**Saccharomyces cerevisiae Uncharacterized protein YHR078W (YHR078W)**

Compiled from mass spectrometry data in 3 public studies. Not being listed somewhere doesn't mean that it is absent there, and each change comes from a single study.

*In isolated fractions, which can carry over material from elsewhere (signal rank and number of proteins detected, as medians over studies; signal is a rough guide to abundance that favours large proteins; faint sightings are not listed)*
cultured cells, ER membranes, Rtn1 immunoisolation  #660 of 2300 (1 study)

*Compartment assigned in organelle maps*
Golgi apparatus  yeast cells

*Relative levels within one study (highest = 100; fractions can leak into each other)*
fractions of cultured cells: ER membranes, Rtn1 immunoisolation 100, carbonate-washed membranes 73, crude membranes 32, whole 11

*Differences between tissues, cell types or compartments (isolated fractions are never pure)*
Saccharomyces cerevisiae cells expressing Elo3 bait grown in SCD complete medium | Elo3-isolated ER membranes vs whole cell lysate | 21x higher (n=3)
Saccharomyces cerevisiae cells expressing Rtn1 bait grown in SCD complete medium | Rtn1-isolated ER membranes vs whole cell lysate | 20x higher (n=3)